## Bos taurus MTREX – Mtr4 exosome RNA helicase

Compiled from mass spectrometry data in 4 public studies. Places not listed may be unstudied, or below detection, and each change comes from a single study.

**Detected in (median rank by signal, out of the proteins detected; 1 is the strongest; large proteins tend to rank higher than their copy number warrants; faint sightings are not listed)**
- blastocyst	rank 840 of 2000 (1 study)
- granulosa cells	rank 1600 of 4100 (1 study)
- kidney	rank 2500 of 5200 (1 study)
- myoblasts	rank 2600 of 4800 (1 study)

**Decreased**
- conventional differentiation medium vs undifferentiated myoblasts in myoblast medium — primary bovine myoblast lines derived from skeletal muscle and expanded in culture — 1.6-fold (n=2)